# PPIL2 RING-type E3 ubiquitin transferase, Gallus gallus

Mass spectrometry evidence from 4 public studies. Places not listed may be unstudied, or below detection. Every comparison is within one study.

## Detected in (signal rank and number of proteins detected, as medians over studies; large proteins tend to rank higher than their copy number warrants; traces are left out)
  bursa of Fabricius (Gallus gallus with Reticuloendotheliosis virus)	#1700 of 5600 (1 study)
  DT40 cells	#2300 of 5100 (2 studies, 2000 to 2500)
  midbrain	#3100 of 5800 (1 study)

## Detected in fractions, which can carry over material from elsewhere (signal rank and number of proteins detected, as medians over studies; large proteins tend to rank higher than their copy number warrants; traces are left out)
  DT40 cells, chromatin	#1400 of 5700 (1 study)